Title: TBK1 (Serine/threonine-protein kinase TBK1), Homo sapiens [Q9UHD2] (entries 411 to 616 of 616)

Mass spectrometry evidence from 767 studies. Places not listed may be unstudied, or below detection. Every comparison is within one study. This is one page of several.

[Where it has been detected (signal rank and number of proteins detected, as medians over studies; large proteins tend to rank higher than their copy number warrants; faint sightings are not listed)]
- BE(2)-C cells | #3900 of 7400 (1 study)
- AC16 cells | #3700 of 6500 (2 studies, 3100 to 4200)
- LPS141 cells | #3700 of 6600 (1 study)
- KYSE-270 cells | #4200 of 8300 (1 study)
- SK-N-BE(2)-C cells | #3100 of 4700 (1 study)
- metastatic pancreatic ductal adenocarcinoma tumor | #3800 of 7000 (1 study)
- iPSC-derived cardiomyocytes | #4300 of 8600 (2 studies, 3200 to 5300)
- brain organoids (Homo sapiens with Oropouche virus) | #3300 of 5200 (1 study)
- Mast97 cells | #4300 of 8700 (1 study)
- colorectal adenoma | #3700 of 6300 (2 studies, 3300 to 4000)
- PC-3 cells | #3800 of 6900 (7 studies, 1600 to 4800)
- A431 cells | #4100 of 8000 (2 studies, 3800 to 4400)
- DKFZ-BT40 cells | #3500 of 5600 (1 study)
- mammary xenograft tumor (Homo sapiens with Mus musculus) | #4200 of 8100 (1 study)
- SKOV3-IP1 cells | #3700 of 6300 (1 study)
- OPM-2 cells | #4200 of 8100 (1 study)
- N/TERT keratinocytes | #3200 of 4700 (1 study)
- ovarian tumor | #4000 of 7300 (3 studies, 3800 to 4700)
- midbrain organoids | #3700 of 6300 (1 study)
- SK-N-BE(2) cells (Homo sapiens with Human alphaherpesvirus 3) | #3500 of 5600 (1 study)
- HMC3 cells | #4200 of 8200 (1 study)
- iPSC-derived macrophages | #4000 of 7200 (2 studies, 3700 to 4300)
- granulosa cells | #3600 of 5700 (1 study)
- OECM-1 cells | #3900 of 6700 (1 study)
- kidney cortex | #3700 of 6200 (1 study)
- trophectoderm-like cells | #4400 of 8600 (1 study)
- SK-BR-3 cells | #3500 of 5600 (1 study)
- iPSC-derived neurons | #4100 of 7500 (4 studies, 3700 to 4500)
- myocardium | #3700 of 6000 (1 study)
- fibroblasts (Homo sapiens with Human betaherpesvirus 5) | #4000 of 6900 (1 study)
- pericytes (Homo sapiens with Human immunodeficiency virus 1 with Severe acute respiratory syndrome coronavirus 2) | #3900 of 6500 (1 study)
- pancreas | #3800 of 6300 (2 studies, 3700 to 3900)
- RS4;11 cells | #3700 of 5800 (1 study)
- iPSC-derived cardiac cells | #4000 of 6800 (1 study)
- SK-MEL-2 cells | #3900 of 6600 (1 study)
- pericytes (Homo sapiens with Severe acute respiratory syndrome coronavirus 2) | #3900 of 6500 (1 study)
- retinal pigment epithelium | #4100 of 7100 (1 study)
- NCI-H292 cells | #3700 of 6000 (1 study)
- HFF-1 cells (Homo sapiens with Human betaherpesvirus 5) | #3500 of 5100 (1 study)
- SKM-1 cells | #3800 of 6000 (1 study)
- enteroids | #3900 of 6300 (1 study)
- naive T cells | #3600 of 5400 (1 study)
- AGS cells | #3600 of 5300 (3 studies, 2100 to 3900)
- LGG275 astrocytoma cells | #3600 of 5300 (1 study)
- LS174T cells | #3800 of 6000 (1 study)
- gastric cancer cell lines | #4300 of 7500 (1 study)
- colorectal tumor | #4500 of 8000 (2 studies, 3800 to 5200)
- proximal tubular epithelial cells | #4000 of 6400 (1 study)
- EGI-1 cells | #3800 of 5800 (1 study)
- HEK293T cells (Homo sapiens with Severe acute respiratory syndrome coronavirus 2) | #3600 of 5200 (1 study)
- medulloblastoma | #4400 of 7700 (2 studies, 3800 to 4900)
- aortic smooth muscle cells | #3700 of 5300 (1 study)
- AMO-1 cells | #3700 of 5300 (1 study)
- left ventricle | #4200 of 6700 (2 studies, 3700 to 4600)
- HAP1 cells | #4400 of 7200 (8 studies, middle half 3700 to 4800)
- QBI-293 cells | #4300 of 7000 (1 study)
- intestinal organoid monolayers (Homo sapiens with microbial community) | #4100 of 6300 (1 study)
- SK-MEL-147 cells | #4700 of 8000 (1 study)
- PEO1 cells | #4200 of 6300 (1 study)
- MelJuSo cells | #4400 of 6700 (1 study)
- hippocampal graft (Homo sapiens with Mus musculus) | #4700 of 7600 (1 study)
- colon goblet cells | #4500 of 6800 (1 study)
- transplanted colon organoids | #4500 of 6700 (1 study)
- LP-1 cells | #4900 of 8100 (1 study)
- medulloblastoma tumor | #5000 of 8300 (1 study)
- Merkel cell carcinoma xenograft tumor (Homo sapiens with Mus musculus) | #5700 of 11000 (1 study)
- OV231 cells | #4700 of 7200 (1 study)
- iPSC-derived midbrain dopaminergic neurons | #4600 of 6800 (2 studies, 4300 to 5000)
- thoracic aorta | #4700 of 6800 (1 study)
- colon organoids | #5000 of 7500 (1 study)
- fibroblasts (Homo sapiens with Murine respirovirus) | #5000 of 7300 (1 study)
- neural progenitor cells | #5100 of 7500 (2 studies, 5000 to 5100)

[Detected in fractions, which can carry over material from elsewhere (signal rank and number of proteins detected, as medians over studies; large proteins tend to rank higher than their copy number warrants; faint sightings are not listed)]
- H1299 cells, nuclear inclusions | #500 of 3300 (1 study)
- Huh7 cells, cytoplasm | #730 of 5700 (1 study)
- SHEP21N cells, membranes | #610 of 3200 (1 study)
- brain, sarkosyl-insoluble fraction | #570 of 2500 (1 study)
- angular gyrus, sarkosyl-insoluble fraction | #1000 of 7500 (1 study)
- K562 cells, lysosomal insoluble fraction | #780 of 3600 (1 study)
- virions (Zaire ebolavirus with Homo sapiens) | #800 of 3300 (1 study)
- HEK293T cells, extracellular vesicles | #700 of 2500 (1 study)
- metastatic melanoma tissue, extracellular vesicles | #1400 of 6000 (1 study)
- fibroblasts, cytosol | #1400 of 6100 (1 study)
- cerebral cortex, synaptoneurosomes | #1400 of 5400 (1 study)
- brain white matter, myelin | #1300 of 4600 (1 study)
- fibroblasts, cytosol (Homo sapiens with Murine respirovirus) | #1800 of 5900 (1 study)

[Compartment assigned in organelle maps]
- cytosol | NCI-H1975 cells, SGBS adipocytes, SGBS preadipocytes
- nucleus (UniProt gives cytoplasm) | CFBE41o- cells

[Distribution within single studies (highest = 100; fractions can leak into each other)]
- BT-549 cells 100, MCF7 cells 86, LCC2 cells 81, HCC1569 cells 79, down to HCC1937 cells 55
- BT-549 cells 100, MDA-MB-231 cells 74, MDA-MB-453 cells 69, SUM185PE cells 68, down to HCC1937 cells 49
- RKO cells 100, HT-29 cells 90, induced pluripotent stem cells 57
- THP-1 cells 100, UT-7 cells 96, ML-2 cells 92, SET-2 cells 88, down to KG-1 cells 20
- TALL-104 cells 100, COG-LL-356h cells 67, CCRF-SB cells 67, ALL-PO cells 50, down to COG-LL-317 cells 10
- COR-L24 cells 100, TT cells 54, SU.86.86 cells 35, KYSE-270 cells 24
- HuH-1 cells 100, PLC/PRF/5 cells 87, HLE cells 86, SNU-387 cells 84, down to HuH-6 cells 43
- MCF7 cells 100, NCI-H2030 cells 88, K562 cells 78, A431 cells 65, down to SK-MEL-147 cells 37
- AsPC-1 cells 100, Panc 10.05 cells 71, PANC-1 cells 64, MIA PaCa-2 cells 51, down to SW1990 cells 25
- HuH-1 cells 100, PLC/PRF/5 cells 86, HLE cells 86, SNU-387 cells 83, down to Huh-6 cells 43
- fractions of neural stem cells: cytosol 100, whole 92, nucleus 46

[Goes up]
- human A1847 ovarian cancer cells; dBET6-resistant vs parental: 1.6x (n=4)
- human A1847 ovarian cancer cells; thalidomide-degrader-resistant vs parental: 1.7x (n=4)
- human bone marrow reticulocytes vs human circulating reticulocytes isolated from peripheral blood; bone marrow (immature) reticulocytes vs circulating reticulocytes: 2.1x (n=4)
- human Calu-3 cells; SARS-CoV-2 infection (24 h) vs mock: 1.6x (n=3)
- 10-week cortical organoids differentiated from human induced pluripotent stem cells vs human induced pluripotent stem cells (UCLiOO017-A-1 line); cortical organoids (IDMA medium) vs undifferentiated iPSCs: 2.3x (n=3)
- 10-week cortical organoids differentiated from human induced pluripotent stem cells vs human induced pluripotent stem cells (UCLiOO017-A-1 line); cortical organoids (BrainPhys medium) vs undifferentiated iPSCs: 2.5x (n=3)
- microdissected parenchymal regions of pancreas from pancreatic ductal adenocarcinoma patients; neoplastic parenchyma vs histologically healthy acinar parenchyma: 2.4x (n=9)
- human HCT116 colorectal cancer cells; CSC-enriched spheroids in serum-free 3D culture vs adherent parental cells in serum-containing medium: 6x (n=3)
- induced hepatocytes differentiated from human iPSCs in culture vs human induced pluripotent stem cells; induced hepatocytes vs iPSCs, both control: quantified only in iHep control (n=5)
- H9 human embryonic stem cells differentiating into induced neurons by NGN2 induction; day 8 vs day 0 of neuronal differentiation: 1.4x (n=2)
- H9 human embryonic stem cells differentiating into induced neurons by NGN2 induction; day 10 vs day 0 of neuronal differentiation: 1.5x (n=2)
- H9 human embryonic stem cells differentiating into induced neurons by NGN2 induction; day 12 vs day 0 of neuronal differentiation: 1.5x (n=2)
- human iPSC-derived cells carrying doxycycline-inducible NGN2, cultured feeder-free; day 7 of neuronal induction vs undifferentiated iPSCs: 1.9x (n=3)
- human iPSC-derived cells carrying doxycycline-inducible NGN2, cultured feeder-free; day 14 of neuronal induction vs undifferentiated iPSCs: 1.9x (n=3)
- lysosomes isolated by Lyso-IP from human K562 CRISPRi cells (total lysosomal extract); ATP6V1E1 knockdown vs non-targeting control: 2.3x (n=3)
- immortalized human KM155C25 skeletal muscle satellite cells; differentiation day 3 (72 h) vs proliferating myoblasts (day -1): 1.3x (n=3)
- human MCF-7 breast cancer cells; FGF2 (24 h) vs control: 1.7x (n=3)
- human MCF-7 breast cancer cells; FGF4 (24 h) vs control: 1.8x (n=3)
- human MDA-MB-231 breast cancer cells; PLXNB2 siRNA knockdown vs control siRNA, both as clusters: 1.6x (n=3)
- human MDA-MB-231 triple-negative breast cancer cells; radioresistant vs parental (radiosensitive): 1.6x (n=3)
- human NCI-H510 small cell lung cancer cells with doxycycline-inducible ONECUT2; ONECUT2 induction with doxycycline vs uninduced: 1.7x (n=4)
- human RC-K8 lymphoma cell clones; ZNF217 knockout vs wild type: 1.5x (n=4)
- human ReNcell neural stem cells differentiated into neurons; day 8 vs day 0 of neuronal induction, 2D culture: 1.4x (n=2)
- human ReNcell neural stem cells differentiated into neurons; day 18 vs day 0 of neuronal induction, 2D culture: 1.4x (n=2)
- human SH-SY5Y neuroblastoma cells; retinoic acid (7 days) vs vehicle: 3.3x (n=3)
- human SH-SY5Y neuroblastoma cells; FT671 vs DMSO, undifferentiated: 1.5x (n=3)
- sonicate fluid from arthroplasty components removed at revision surgery from people; periprosthetic joint infection vs non-infectious arthroplasty failure: 2.9x (n=24)
- primary human umbilical vein endothelial cells (HUVEC); 1 mM glyoxal (48 h) vs untreated: 1.8x (n=4)

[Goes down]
- primary chronic lymphocytic leukemia B cells from peripheral blood of patients, cultured ex vivo; 12 h after BCR stimulation vs before stimulation: 1.9x (n=6)
- primary chronic lymphocytic leukemia B cells from peripheral blood of patients, cultured ex vivo; 24 h after BCR stimulation vs before stimulation: 1.6x (n=6)
- primary chronic lymphocytic leukemia B cells from peripheral blood of patients, cultured ex vivo; 48 h after BCR stimulation vs before stimulation: 1.8x (n=6)
- adipocytes differentiated in culture from stromal vascular fraction cells of human subcutaneous adipose tissue; rosiglitazone vs solvent control: 1.7x (n=7)
- human HFF-1 foreskin fibroblasts; HCMV infection (48 h) vs mock, in wild-type cells: 2x (n=4)
- human HFF-1 foreskin fibroblasts; HCMV infection (72 h) vs mock, in wild-type cells: 1.8x (n=4)
- human HFF-1 foreskin fibroblasts; HCMV infection (48 h) vs mock, in ZAP knockout cells: 1.6x (n=4)
- proliferative early-passage human IMR90 lung fibroblasts; DMAG-17 (3 days) vs untreated: 1.5x (n=3)
- human induced pluripotent stem cells 201B7 vs human dermal fibroblasts HDF1388 in culture; iPSC 201B7 vs parental dermal fibroblasts: 2.5x (n=3)
- human Ff-I01 iPSCs differentiated into hepatocyte-like cells in 2D culture; day 7 of differentiation vs day 0 iPSCs: 1.4x (n=3)
- human Ff-I01 iPSCs differentiated into hepatocyte-like cells in 2D culture; day 17 of differentiation vs day 0 iPSCs: 2.1x (n=2)
- human K029A melanoma cells; chronic BRAF-inhibitor resistant vs parental, both DMSO-treated: 1.4x (n=3)
- human PaTu-8902 pancreatic cancer cells; 5 uM brequinar (7 days) vs DMSO: 1.5x (n=3)

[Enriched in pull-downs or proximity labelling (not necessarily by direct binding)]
- anti-FLAG pull-downs from human 293GP cells; FLAG-RSK3 pull-down vs empty FLAG vector pull-down: quantified only in FLAG-RSK3 (n=3)
- RIME pull-downs from human 42D enzalutamide-resistant prostate cancer cells; ARNTL pull-down vs IgG, enzalutamide-resistant 42D cells: 5.6x (n=4)
- streptavidin pull-downs from human cells expressing miniTurbo-OPTN-GFP; biotin labeling vs no biotin, both after bafilomycin A1 pretreatment: 27x (n=4)
- anti-HA pull-downs from human cultured cells arrested in mitosis with nocodazole and treated with BI-2536; PLK1-3HA pull-down vs control pull-down: 41x (n=6)
- anti-EZH1 pull-downs from human fibroblasts vs anti-IgG pull-downs from human fibroblasts; EZH1 pull-down vs IgG control, cycling cells: quantified only in Cycling EZH1 (n=3)
- anti-EZH1 pull-downs from human fibroblasts vs anti-IgG pull-downs from human fibroblasts; EZH1 pull-down vs IgG control, quiescent cells: quantified only in Quiescent EZH1 (n=3)
- streptavidin pull-downs of biotinylated proteins from human HCT116 cells expressing endogenous miniTurbo fusions; TOM20-miniTurbo BioID vs CPT1A-miniTurbo BioID control: 2.1x (n=2)
- GFP-Trap pull-downs from doxycycline-induced human Flp-In T-REx 293 cells; GFP-FIP200 pull-down vs GFP alone, complete medium: 140x (n=3)
- GFP-Trap pull-downs from doxycycline-induced human Flp-In T-REx 293 cells; GFP-FIP200 pull-down vs GFP alone, EBSS starvation for 2 h: 8.8x (n=3)
- anti-Strep pull-downs from human HEK293 Flp-In T-REx cells inducibly expressing SH-tagged bait; SH-SZT2 pull-down (starved) vs SH-GFP pull-down: 6.6x (n=6)
- GFP-Trap pull-downs from human HEK293 cells overexpressing EGFP-tagged constructs; EGFP-MAST1 truncation mast116 pull-down vs EGFP alone: 11x (n=3)
- GFP-Trap pull-downs from human HEK293 cells overexpressing EGFP-tagged constructs; EGFP-MAST1 truncation mast168 pull-down vs EGFP alone: 10x (n=3)
- pull-downs from the cytoplasmic fraction of DSP-crosslinked human HEK293-F cells; anti-CCT3 IP vs mock IgG IP, cytoplasmic fraction: quantified only in cytoplasm CCT3 (n=4)
- pull-downs from the nuclear fraction of DSP-crosslinked human HEK293-F cells; anti-CCT3 IP vs mock IgG IP, nuclear fraction: quantified only in nucleus CCT3 (n=4)
- anti-HA pull-downs from human HEK293T cells; HA-GABARAP-L2 WT pull-down vs HA-only control: quantified only in GABARAP-L2 WT (n=3)
- anti-HA pull-downs from human HEK293T cells; HA-GABARAP-L2 S87/88A pull-down vs HA-only control: quantified only in S87/88A (n=3)
- anti-HA pull-downs from human HEK293T cells; HA-GABARAP-L2 S87/88D pull-down vs HA-only control: quantified only in S87/88D (n=3)
- streptavidin pull-downs from human HEK293T cells transiently expressing BirA* fusion proteins; BirA*-LSD1 pull-down vs BirA*-NLS: 5.7x (n=3)
- streptavidin pull-downs from human HEK293T cells transiently expressing BirA* fusion proteins; HDAC1-BirA* pull-down vs BirA*-NLS: 2.6x (n=3)
- streptavidin pull-downs from human HEK293T cells transiently expressing BirA* fusion proteins; BirA*-PHF21A pull-down vs BirA*-NLS: 4.7x (n=3)
- Strep-Tactin pull-downs from human HEK293T cell lysate; ubiquitin pull-down vs empty beads: quantified only in ubiquitin (n=3)
- anti-GFP pull-downs from human HEK293T cells transiently expressing GFP-fusion proteins; GFP-TRIB3 pull-down vs GFP alone: quantified only in TRIB3 WT (n=3)
- anti-GFP pull-downs from human HEK293T cells transiently expressing GFP-fusion proteins; GFP-TRIB3 N-terminal deletion pull-down vs GFP alone: quantified only in TRIB3 dN (n=3)
- anti-GFP pull-downs from human HEK293T cells transiently expressing GFP-fusion proteins; GFP-TRIB3 C-terminal deletion pull-down vs GFP alone: quantified only in TRIB3 dC (n=3)
- streptavidin pull-downs from human HEK293T (Flp-In T-REx 293) cells with tetracycline-induced expression of the biotin ligase BirA*, grown with biotin; PSMC2-BirA* pull-down vs BirA* alone: 3.9x (n=4)
- XO44 probe pull-downs from human HEK293T cells; XO44 probe pull-down vs no-probe control: 15x (n=2)
- Af1521 macrodomain pull-downs from human HEK293T cells expressing YFP-PARP14 vs empty control-bead pull-downs from human HEK293T cells expressing YFP-PARP14; Af1521 beads vs empty beads, with wild-type PARP14 expressed: quantified only in WT Af1521 (n=5, technical repeats)
- streptavidin pull-downs of biotinylated proteins from human HEK-293T cells transduced with lentiviral constructs; TurboID::SQSTM1 pull-down vs TurboID alone: 4.2x (n=4)
- pull-downs from human HEK293T cells; SAD P protein wild-type pull-down vs negative control pull-down: 13x (n=3)
- streptavidin pull-downs from human hTERT RPE-1 cells after biotin labelling; BirA*-OPTN pull-down vs BirA* alone: 190x (n=3)
- antibody pull-downs from human iPSC-derived induced neurons (iNeurons) at day 17; anti-TBK1 (Abcam) pull-down vs IgG control: 21000x (n=2)
- antibody pull-downs from human iPSC-derived induced neurons (iNeurons) at day 17; anti-TBK1 (Cell Signaling) pull-down vs IgG control: 17000x (n=2)
- probe-labelled proteins enriched by NeutrAvidin pull-down from human Jurkat cells; probe XO44 (2 µM, 1 h) vs DMSO: 6.4x (n=3)
- RIME pull-downs from human LNCaP prostate cancer cells; ARNTL pull-down vs IgG, cells in FBS: 3.9x (n=4)
- RIME pull-downs from human LNCaP prostate cancer cells; ARNTL pull-down vs IgG, cells treated with enzalutamide for 48 h: 3.4x (n=4)
- TNF receptor complexes pulled down with TNF from human melanoma cells; biotinylated TNF pulldown vs unlabeled TNF control: 7.6x (n=3)
- streptavidin pull-downs of biotinylated proteins from human MRC-5/hTERT lung fibroblasts expressing TurboID fusions; IFNAR2-TurboID vs Lyn11-GFP-TurboID, no IFN-α2: 21x (n=3)
- streptavidin pull-downs of biotinylated proteins from human MRC-5/hTERT lung fibroblasts expressing TurboID fusions; IFNAR2-TurboID vs Lyn11-GFP-TurboID, both with IFN-α2 for 20 min: 30x (n=3)
- streptavidin pull-downs from human MV4-11 cells; XO44 probe vs DMSO without probe: quantified only in MV4-11 XO44 (n=2)
- XO44 probe pull-downs from human MV4-11 cells; XO44 probe vs no probe: 5.9x (n=2)
- anti-HA immunoprecipitates from thymidine-synchronized S-phase human MV4-11 cells; HA-AURORA A pull-down vs empty vector control, both with RNase treatment: quantified only in AURKA bait +RNase (n=2)
- streptavidin pull-downs from human NB4 promyelocytic leukemia cells differentiated with ATRA for 7 days; BirA-KINDLIN3 vs wild type, both with biotin: 5.6x (n=3)
- streptavidin pull-downs from human RPE1 cells; XO44 probe vs DMSO without probe: quantified only in RPE1 XO44 (n=2)
- anti-TY-1 pull-downs from human RPE1 hTERT TP53-/- BRCA1-/- cells with dox-inducible BRCA1 constructs; BRCA1 lacking exon 11 pull-down vs empty vector pull-down: quantified only in BRCA1 delta11 (n=3)
- streptavidin pull-downs of biotinylated proteins from human U87-MG cells expressing doxycycline-induced MX2 constructs with TurboID; MX2-TurboID fusion vs TurboID released from MX2 (T2A control), no interferon: 2.4x (n=4)
- streptavidin pull-downs of biotinylated proteins from human U87-MG cells expressing doxycycline-induced MX2 constructs with TurboID; MX2-TurboID fusion vs TurboID released from MX2 (T2A control), both infected with HSV-1: 2.2x (n=4)

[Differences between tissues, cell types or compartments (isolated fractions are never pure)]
- Homo sapiens CD4+ T cells; nucleus vs cytosol, resting cells: 3.6x lower (n=3)
- Homo sapiens CD4+ T cells; membrane/organelle fraction vs cytosol, resting cells: 3x lower (n=3)
- Homo sapiens; fibroblasts vs iPSCs: 1.6x higher (n=3)
- Homo sapiens; foreskin fibroblasts vs H9 embryonic stem cells: 1.5x higher (n=3)
- Homo sapiens; foreskin fibroblasts vs HS980 embryonic stem cells: 1.5x higher (n=3)
- Homo sapiens; HCT116 vs HCT15 cells, both with BSA vehicle: 1.6x higher (n=6)
- human HEK293T cells expressing cleavable epitope-tagged REEP5; microsomes vs cell lysate: 1.4x lower (n=3)
- human HEK293T cells expressing cleavable epitope-tagged SEC61b; microsomes vs cell lysate: 1.4x lower (n=3)
- Homo sapiens; hepatic stellate cells vs hepatocytes: 3.8x higher (n=3)
- Homo sapiens; HT-29 cells vs iPSCs: 1.6x higher (n=3)
- Homo sapiens; liver sinusoidal endothelial cells vs hepatocytes: 3.8x higher (n=3)
- human neural stem cells; nucleus vs whole cell input: 1.9x lower (n=4)
- human neural stem cells; nucleus vs cytosol: 2.2x lower (n=4)
- Homo sapiens; RKO cells vs iPSCs: 1.7x higher (n=3)

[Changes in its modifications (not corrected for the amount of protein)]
- S511 phosphorylation (Q9UHD2): human SU-DHL-4 cells; additional 10% serum (10 min) vs untreated: 21x higher (n=4)
- S716 phosphorylation (Q9UHD2): human BT-474 cells; 10% serum (10 min) vs untreated: 2x lower (n=4)
- S716 phosphorylation (Q9UHD2): human DLD-1 cells; 10% serum (10 min) vs untreated: 15x lower (n=4)
- S716 phosphorylation (Q9UHD2): human retinal pigment epithelial cells; USP7 inhibitor (2 h) vs untreated: 1.5x higher (n=3)
- S716 phosphorylation (Q9UHD2): human retinal pigment epithelial cells; USP7 inhibitor (4 h) vs untreated: 1.5x higher (n=2)
- S716 phosphorylation (Q9UHD2): human retinal pigment epithelial cells; okadaic acid vs untreated: 2.6x higher (n=3)
- S716 phosphorylation (Q9UHD2): human RPE1 epithelial cells; DYRK1B-SFB overexpression (doxycycline, 36 h) vs DYRK1B control line: 1.7x higher (n=2)